## CG11134 Probable methylthioribulose-1-phosphate dehydratase in Drosophila melanogaster

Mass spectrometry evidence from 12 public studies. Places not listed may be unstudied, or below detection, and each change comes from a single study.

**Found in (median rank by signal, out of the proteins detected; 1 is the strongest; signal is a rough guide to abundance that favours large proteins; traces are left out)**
* preblastoderm embryo extract  rank 900 of 2500 (1 study)
* embryo  rank 850 of 1600 (1 study)
* prepupa  rank 1800 of 6900 (1 study)
* testis  rank 1600 of 5700 (1 study)
* whole body  rank 1900 of 4900 (2 studies, 1600 to 2100)
* midgut  rank 1300 of 2400 (1 study)
* larva  rank 2000 of 5100 (2 studies, 1600 to 2400)
* head  rank 2200 of 5300 (3 studies, 2100 to 2600)
* S2R+ cells  rank 2000 of 4200 (1 study)

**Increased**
* P. entomophila infection (6 h) vs uninfected — dissected guts of adult male Drosophila melanogaster — 1.9-fold (n=5)
* P. entomophila infection (16 h) vs uninfected — dissected guts of adult male Drosophila melanogaster — 1.9-fold (n=5)
* P. entomophila infection (16 h) vs uninfected — dissected guts of adult female Drosophila melanogaster — 2.8-fold (n=5)